## BT_0257 – Xanthan lyase, Bacteroides thetaiotaomicron

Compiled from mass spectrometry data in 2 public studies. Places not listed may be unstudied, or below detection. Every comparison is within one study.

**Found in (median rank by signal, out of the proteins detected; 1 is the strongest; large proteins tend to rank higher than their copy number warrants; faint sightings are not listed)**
• cultured cells; #1400 of 2200 (1 study)

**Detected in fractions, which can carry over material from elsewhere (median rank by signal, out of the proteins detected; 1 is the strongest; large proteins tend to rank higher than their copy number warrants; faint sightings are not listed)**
• cultured cells, membranes; #930 of 3200 (1 study)

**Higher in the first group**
• whole cells of Bacteroides thetaiotaomicron VPI-5482 | rokA (glucokinase) deletion vs wild type | 1.5× (n=5)